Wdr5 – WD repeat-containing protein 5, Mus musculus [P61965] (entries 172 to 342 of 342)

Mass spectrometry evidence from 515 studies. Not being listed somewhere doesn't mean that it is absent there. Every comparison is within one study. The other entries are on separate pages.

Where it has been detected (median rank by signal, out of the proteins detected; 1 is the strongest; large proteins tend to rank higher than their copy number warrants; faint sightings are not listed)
- C2C12 myotubes  rank 2200 of 5400 (2 studies, 2100 to 2300)
- MH22a cells  rank 2400 of 6300 (1 study)
- lung  rank 2300 of 5800 (15 studies, middle half 1900 to 3000)
- cecum  rank 2000 of 4200 (1 study)
- paw skin  rank 2500 of 6900 (2 studies, 2400 to 2700)
- cortical GFP-negative cells  rank 1900 of 3900 (2 studies, 1800 to 2000)
- intestine  rank 2400 of 6000 (4 studies, 830 to 5200)
- NIH-3T3 cells  rank 2100 of 4900 (7 studies, 1700 to 3100)
- MIN6 cells  rank 2800 of 8300 (1 study)
- bone marrow inflammatory monocytes  rank 2500 of 6700 (1 study)
- colon  rank 2300 of 5700 (6 studies, 1500 to 4900)
- 3T3-L1 adipocytes  rank 1700 of 3000 (1 study)
- MPC3 cells  rank 1600 of 2500 (1 study)
- jejunum  rank 2400 of 5400 (3 studies, 800 to 3100)
- Hoxb8-derived macrophages  rank 2300 of 5100 (2 studies, 2200 to 2400)
- testis  rank 2600 of 6600 (6 studies, 1100 to 3200)
- colon epithelial cells  rank 2500 of 5800 (4 studies, 2100 to 3200)
- round spermatids  rank 2500 of 6100 (2 studies, 2300 to 2800)
- stomach  rank 2900 of 8000 (2 studies, 2900 to 3000)
- calvaria  rank 2200 of 4600 (1 study)
- tenocytes  rank 2600 of 6200 (1 study)
- intestinal epithelial cells  rank 2900 of 7300 (1 study)
- Pfa1 cells  rank 2100 of 4100 (1 study)
- podocytes  rank 2500 of 5500 (2 studies, 1900 to 3200)
- muscle  rank 2000 of 3500 (2 studies, 1800 to 2200)
- kidney  rank 2600 of 5800 (17 studies, middle half 2300 to 2900)
- KPK cells  rank 2100 of 3700 (1 study)
- fetal liver HSPCs  rank 2200 of 3800 (1 study)
- tendon  rank 2100 of 3600 (1 study)
- T-cell blasts  rank 2300 of 4100 (1 study)
- glomerulus  rank 2800 of 6100 (3 studies, 2000 to 2900)
- spinal cord macrophages  rank 3200 of 8400 (1 study)
- quadriceps muscle  rank 2300 of 4000 (1 study)
- reprogrammed hepatocytes  rank 2200 of 3800 (1 study)
- hypothalamus  rank 3000 of 7100 (3 studies, 2100 to 4700)
- dentate gyrus granule cell layer  rank 2200 of 3700 (1 study)
- small intestine  rank 3000 of 6900 (1 study)
- forearm bone  rank 2900 of 6400 (1 study)
- pancreas  rank 3100 of 7400 (2 studies, 3100 to 3200)
- forepaw  rank 2200 of 3500 (1 study)
- sublingual gland  rank 2300 of 3900 (1 study)
- thalamus  rank 3400 of 8800 (1 study)
- small intestine epithelium  rank 2400 of 4200 (2 studies, 2200 to 2600)
- GT1-7 cells  rank 2200 of 3700 (1 study)
- nucleus pulposus  rank 2400 of 4300 (1 study)
- submandibular gland  rank 2300 of 3900 (1 study)
- pelvis  rank 3000 of 6100 (1 study)
- bEnd.3 cells  rank 2800 of 5300 (2 studies, 2700 to 2900)
- glomeruli  rank 3800 of 9700 (1 study)
- bone marrow-derived dendritic cells  rank 2200 of 3200 (1 study)
- Y1 cells  rank 2300 of 3400 (1 study)
- aorta  rank 2600 of 4600 (2 studies, 2600 to 2700)
- striatum  rank 3200 of 6500 (3 studies, 2500 to 3900)
- subcutaneous adipose tissue  rank 3700 of 8700 (1 study)
- brain endothelial cells  rank 3000 of 5500 (3 studies, 900 to 3300)
- gastric epithelial cells  rank 2600 of 4400 (1 study)
- visceral adipose tissue  rank 3700 of 8700 (1 study)
- prefrontal cortex  rank 3000 of 5500 (2 studies, 2500 to 3500)
- cerebral cortex  rank 3400 of 6900 (6 studies, 880 to 5100)
- heart  rank 3000 of 5200 (10 studies, middle half 2400 to 3400)
- hippocampus  rank 3300 of 6600 (12 studies, middle half 2500 to 3700)
- hepatocytes  rank 3500 of 7100 (2 studies, 2700 to 4300)
- heart left ventricle  rank 3000 of 5100 (2 studies, 2600 to 3400)
- liver  rank 3300 of 5900 (42 studies, middle half 2300 to 3900)
- femur  rank 3400 of 6200 (1 study)
- alveolar macrophages  rank 2700 of 4000 (1 study)
- epididymal white adipose tissue  rank 3000 of 4800 (3 studies, 2700 to 3200)
- liver-recruited macrophages  rank 2900 of 4600 (1 study)
- dorsal root ganglion  rank 4100 of 8800 (2 studies, 3800 to 4300)
- soleus muscle  rank 3100 of 5000 (2 studies, 3000 to 3100)
- mast cells  rank 3600 of 6600 (1 study)
- adipose tissue  rank 3600 of 6500 (1 study)
- brain  rank 3600 of 6300 (20 studies, middle half 2900 to 4000)
- Paneth cells  rank 3100 of 4600 (1 study)
- calvarial osteoblasts  rank 3300 of 4800 (1 study)
- hippocampal neurons  rank 4000 of 7300 (2 studies, 3800 to 4200)
- brown adipose tissue  rank 3200 of 4700 (5 studies, 2600 to 3400)
- pericytes  rank 3400 of 5000 (1 study)
- sciatic nerve  rank 4100 of 7000 (3 studies, 1400 to 4700)
- gonadal white adipocytes  rank 4400 of 7600 (1 study)
- hippocampal graft (Homo sapiens with Mus musculus)  rank 4500 of 7600 (1 study)
- skeletal muscle  rank 4500 of 7500 (2 studies, 3700 to 5300)
- ileum  rank 4200 of 6100 (1 study)
- kidney tubules  rank 4400 of 6600 (1 study)
- cortex  rank 4500 of 6700 (1 study)

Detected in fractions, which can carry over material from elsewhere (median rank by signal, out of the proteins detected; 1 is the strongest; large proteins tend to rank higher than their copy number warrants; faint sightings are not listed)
- embryonic stem cells, nuclear extract  rank 260 of 3200 (2 studies, 210 to 310)
- embryonic stem cells, chromatin  rank 310 of 3500 (5 studies, 300 to 670)
- early differentiated embryonic stem cells, chromatin  rank 380 of 4200 (1 study)
- RAW264.7 cells, phagosomes  rank 340 of 2800 (1 study)
- pluripotent stem cells, chromatin  rank 500 of 5600 (1 study)
- C2C12 cells, nucleus  rank 520 of 5800 (1 study)
- epiblast stem cells, chromatin  rank 440 of 4000 (1 study)
- embryonic stem cells, nucleus  rank 500 of 4200 (3 studies, 340 to 740)
- embryonic fibroblasts, chromatin gradient fraction 4  rank 350 of 1900 (1 study)
- leptotene/zygotene spermatocytes, chromatin  rank 340 of 1700 (1 study)
- embryonic fibroblasts, chromatin gradient fraction 2  rank 380 of 1900 (1 study)
- brain, pericentric heterochromatin  rank 470 of 2800 (1 study)
- embryonic fibroblasts, chromatin gradient fraction 3  rank 290 of 990 (1 study)
- Engelbreth-Holm-Swarm sarcoma, extracellular matrix  rank 420 of 1600 (1 study)
- liver, pericentric heterochromatin  rank 500 of 2100 (1 study)
- liver, nucleus  rank 570 of 2800 (1 study)
- brain, nucleus  rank 640 of 3100 (1 study)
- bone marrow-derived dendritic cells, phagosomes  rank 580 of 2300 (1 study)
- pachytene/diplotene/diakinesis spermatocytes, chromatin  rank 550 of 2000 (1 study)
- forebrain excitatory neurons, nucleus  rank 590 of 2100 (1 study)
- MH-S cells, extracellular vesicles  rank 970 of 4300 (1 study)
- embryonic stem cells, cytosol  rank 900 of 3300 (1 study)
- brain microvessels, microvascular fragments  rank 1700 of 9100 (1 study)
- stem cells, chromatin  rank 1300 of 4600 (1 study)
- bone marrow, cytoplasm  rank 1800 of 7300 (1 study)
- kidney, nuclear extract  rank 1800 of 7200 (1 study)
- lung, nuclear extract  rank 1900 of 7400 (1 study)
- liver, nuclear extract  rank 1800 of 6500 (1 study)
- bone marrow, membranes  rank 2200 of 8500 (1 study)

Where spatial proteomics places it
- nucleus  liver, RAW264.7 cells

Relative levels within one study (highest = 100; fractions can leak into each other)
- microglia 100, BV-2 cells 36, cultured microglia 22
- bone marrow 100, spleen 74, lung 30, large intestine 28, down to stomach 22
- paw skin 100, dorsal root ganglion 52, sciatic nerve 41, dorsal spinal cord 35
- fractions of neural stem cells: nucleus 100, whole 34, cytosol 27
- cerebellum 100, olfactory bulb 60, septum 52, tectum 52, down to hippocampus 40
- fractions of 4T1 cells: 2800 g pellet 100, large extracellular vesicles 75, small extracellular vesicles 69, motile vesicles 43, down to blebbisomes 33

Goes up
- secreted proteins in concentrated culture supernatant of mouse 9091 pancreatic cancer cells; trametinib plus nintedanib (3 days) vs untreated: 1.9-fold (n=3)
- secreted proteins in concentrated culture supernatant of mouse 9091 pancreatic cancer cells; trametinib plus nintedanib (7 days) vs untreated: 2.7-fold (n=3)
- whole aorta of Srf-floxed mice treated with tamoxifen; smooth muscle Srf knockout vs Cre-negative control: 1.6-fold (n=6)
- chromatin purified by SPACE from 46C mouse embryonic stem cells; 2i + LIF medium vs serum + LIF medium: 1.5-fold (n=2)

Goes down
- primary B cells from mouse lymph nodes, activated in culture; LPS + IL-4 stimulation vs naive: 2.4-fold (n=3)
- primary B cells from mouse lymph nodes; activated vs naive: 1.9-fold (n=3)
- CD19+ B cells sorted from lymph nodes of adult C57BL/6 mice; LPS and IL-4 (24 h) vs naive: 1.6-fold (n=3)
- B cells purified from lymph nodes of adult C57BL/6 mice; anti-CD40 + IL-4 (40 h) vs naive: 1.7-fold (n=3)
- B cells purified from lymph nodes of adult C57BL/6 mice; anti-IgM (40 h) vs naive: 1.5-fold (n=3)
- B cells purified from lymph nodes of adult C57BL/6 mice; anti-IgM + anti-CD40 + IL-4 (40 h) vs naive: 1.6-fold (n=3)
- B cells purified from lymph nodes of adult C57BL/6 mice; anti-IgM + IL-4 (40 h) vs naive: 1.8-fold (n=3)
- cytoplasmic fraction of bone marrow cells from INR leukemic mice co-cultured with bone marrow endothelial cells; Compound 27 Elovl1 inhibitor (5 days) vs vehicle: 1.5-fold (n=3)
- brain of C57BL/6J mice; 4 weeks vs 1 week of age: 1.6-fold (n=9)
- isolated colonic epithelial cells of mice; Citrobacter rodentium infection (14 days) vs uninfected, in epithelial Dhps-deleted mice: 5.1-fold (n=3)
- mouse embryonic stem cells (E14TG2a) differentiated towards epiblast-like cells; 48 h of epiblast-like cell induction vs untreated: 1.5-fold (n=4)
- mouse E14Tg2a embryonic stem cells; epiblast-like stem cells (72 h) vs 2iL ground state: 1.7-fold (n=3)
- mouse E14Tg2a embryonic stem cells; 2iL to serum/LIF for 1 day vs 2iL: 1.7-fold (n=3)
- mouse E14Tg2a embryonic stem cells; 2iL to serum/LIF for 3 days vs 2iL: 1.9-fold (n=3)
- mouse E14Tg2a embryonic stem cells; 2iL to serum/LIF for 7 days vs 2iL: 1.7-fold (n=3)
- mouse embryonic stem cell-derived gastruloids; 48 h vs 0 h: 1.6-fold (n=3)
- mouse embryonic stem cell-derived gastruloids; 72 h vs 0 h: 1.6-fold (n=3)
- mouse embryonic stem cell-derived gastruloids; 96 h vs 0 h: 1.6-fold (n=3)
- mouse embryonic stem cell-derived gastruloids; 120 h vs 0 h: 1.6-fold (n=3)
- inguinal white adipose tissue of adult male C57BL/6J mice; high-fat diet-induced obesity vs chow-fed control: 1.7-fold (n=5)
- kidney of C57BL/6J mice; 4 weeks vs 1 week of age: 1.6-fold (n=10)
- oocyte-like cells (mini-oocytes) induced in culture from mouse embryonic stem cells vs fully grown oocytes collected from ovaries of mice; 4F mini-oocytes (day 21) vs in vivo fully grown oocytes: 2.5-fold (n=3)
- oocyte-like cells (mini-oocytes) induced in culture from mouse embryonic stem cells vs fully grown oocytes collected from ovaries of mice; 8F mini-oocytes (day 21) vs in vivo fully grown oocytes: 2.4-fold (n=3)
- mouse NIH-3T3 fibroblasts; valinomycin vs vehicle: 1.5-fold (n=3)
- NIH 3T3 mouse fibroblasts embedded in 3D collagen type I matrices; anoxia vs normoxia, both in stiff collagen matrix: 1.6-fold (n=3)
- pancreatic islets of female mice; beta-cell Vps41 knockout vs floxed control: 1.5-fold (n=3)

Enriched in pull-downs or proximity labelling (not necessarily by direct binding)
- anti-GFP pull-downs from nuclear extracts of mouse E14 embryonic stem cells; Mta2-GFP pull-down vs untagged control pull-down: 33-fold (n=3, technical repeats)
- anti-FLAG pull-downs from nuclear extracts of mouse E14 embryonic stem cells; Mta3-FLAG pull-down vs untagged control pull-down: 88-fold (n=3, technical repeats)
- anti-TET1 ChIP-MS pull-downs from mouse embryonic stem cells grown in serum plus LIF; TET1 pull-down from wild-type cells vs Tet1 knockout cells: 2.4-fold (n=3)
- streptavidin pull-downs from mouse embryonic stem cells expressing a p300 proximity-labelling fusion; biotin-labelled p300 proximity pull-down vs no-biotin control: 64-fold (n=6)
- anti-FLAG pull-downs from Hdac1/2 double-knockout mouse embryonic stem cells; wild-type HDAC1-Flag pull-down vs no-rescue control pull-down: quantified only in HDAC1 WT (n=4)
- anti-FLAG pull-downs from nuclear extract of mouse epiblast stem cells; MBD3-3xFLAG pull-down vs untagged control pull-down: quantified only in MBD3-FLAG (n=3)
- streptavidin pull-downs from mouse gastruloids expressing a p300 proximity-labelling fusion; biotin-labelled p300 proximity pull-down vs no-biotin control: 4.3-fold (n=3)
- immunoprecipitates from liver nuclear extracts of mice; anti-PER2 immunoprecipitation vs IgG control, wild-type extract: 3.9-fold (n=2)
- benzonase-treated chromatin immunoprecipitates from formaldehyde-crosslinked liver of C57BL/6N mice; BMAL1 pull-down vs IgG control, with benzonase: 2.1-fold (n=4)
- ovaries of adult mice, chromatin pull-downs; Foxl2 ChIP-SICAP vs no-antibody control: quantified only in Foxl2 ChIP (n=2)
- antibody-guided proximity-labeling pull-downs from mouse RAW264.7 macrophage cells; SSBP1 antibody vs PABPC1 antibody: 2.5-fold (n=3)
- anti-KLF5 and control IgG immunoprecipitations from mouse trophoblast stem cells; KLF5 antibody pull-down vs IgG control: 18-fold (n=3)

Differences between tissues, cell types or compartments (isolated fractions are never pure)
- extracellular vesicles from mouse 4T1 breast cancer cells; MoVes vs large EVs: 2-fold lower (n=3)
- Mus musculus; cerebellum vs frontal cortex: 2-fold higher (n=8)
- Mus musculus; GFP-positive interneurons vs GFP-negative cells, both sham: 2-fold higher (n=6)
- Mus musculus nuclear extract; kidney vs liver, ZT10: 1.8-fold higher (n=3)
- Mus musculus; liver vs brain: 1.3-fold higher (n=2)
- mouse neural stem cells; nucleus vs whole cell input: 3-fold higher (n=4)
- mouse neural stem cells; nucleus vs cytosol: 3.6-fold higher (n=4)
- Mus musculus; outer nuclear layer vs photoreceptor segments, in control mice: 13-fold higher (n=6)